RING finger protein 17 (RNF17) in Homo sapiens [Q9BXT8]

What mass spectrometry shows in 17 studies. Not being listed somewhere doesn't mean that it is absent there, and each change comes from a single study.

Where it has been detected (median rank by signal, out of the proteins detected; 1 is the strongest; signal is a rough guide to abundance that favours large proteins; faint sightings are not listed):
  testis	#620 of 5700 (1 study)
  PANC-1 and stellate cell co-culture	#420 of 2200 (1 study)
  anus	#1300 of 2600 (1 study)
  LS1034 cells	#2300 of 7900 (1 study)
  sperm	#2100 of 5000 (3 studies, 1400 to 3700)
  skeletal muscle	#1900 of 3500 (2 studies, 1100 to 2600)
  SH-SY5Y cells	#4100 of 6500 (2 studies, 2200 to 6000)
  ovarian tumor	#4900 of 8900 (1 study)
  HPAC cells	#4200 of 6100 (1 study)
  HEK293 cells	#4700 of 7100 (1 study)

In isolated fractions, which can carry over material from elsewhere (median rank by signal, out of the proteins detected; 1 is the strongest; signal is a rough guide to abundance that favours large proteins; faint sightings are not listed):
  LS1034 cells, culture medium	#1500 of 5700 (1 study)

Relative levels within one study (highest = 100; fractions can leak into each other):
  thyroid cancer cells 100, skin cancer cell lines 85, lung cancer cell lines 84, pancreas cancer cell lines 77, down to breast cancer cell lines 38
  PANC-1 and stellate cell co-culture 100, PANC-1 cells 86

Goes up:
  day 4 of differentiation vs day 0 iPSCs [human Ff-I01 iPSCs differentiated into hepatocyte-like cells in 2D culture]: 2.8-fold (n=2)
  day 7 of differentiation vs day 0 iPSCs [human Ff-I01 iPSCs differentiated into hepatocyte-like cells in 2D culture]: 4.7-fold (n=3)
  day 9 of differentiation vs day 0 iPSCs [human Ff-I01 iPSCs differentiated into hepatocyte-like cells in 2D culture]: 6.9-fold (n=3)
  day 11 of differentiation vs day 0 iPSCs [human Ff-I01 iPSCs differentiated into hepatocyte-like cells in 2D culture]: 6.5-fold (n=3); this study has 3 more such comparisons

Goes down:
  TBXT-inhibiting DARPin D4 vs control DARPin E3_5, both with IGFBP3 knockout [human UM-Chor1 chordoma cells expressing Cas9]: 2-fold (n=3)

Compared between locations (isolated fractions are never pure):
  density fraction 4 (endo-lysosomal-enriched EVs) vs fraction 1 (plasma membrane-enriched EVs) [extracellular vesicles isolated by density gradient from postmortem brain tissue of individuals with Alzheimer's disease]: 2-fold higher (n=8)